**Mus musculus Suppressor of tumorigenicity 7 protein-like (St7l) [Q8K4P7]**

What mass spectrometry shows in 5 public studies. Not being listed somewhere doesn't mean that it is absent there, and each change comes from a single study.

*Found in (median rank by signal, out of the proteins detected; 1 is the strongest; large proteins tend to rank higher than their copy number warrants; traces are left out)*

• kidney glomerulus	no. 4900 of 8800 (1 study)
• MIN6 cells	no. 5200 of 8300 (1 study)
• pancreatic islets	no. 5600 of 8500 (2 studies, 5600 to 5700)

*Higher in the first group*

• membrane fraction of bone marrow cells from INR leukemic mice co-cultured with bone marrow endothelial cells; Compound 27 Elovl1 inhibitor (7 days) vs vehicle: 2.1× (n=3)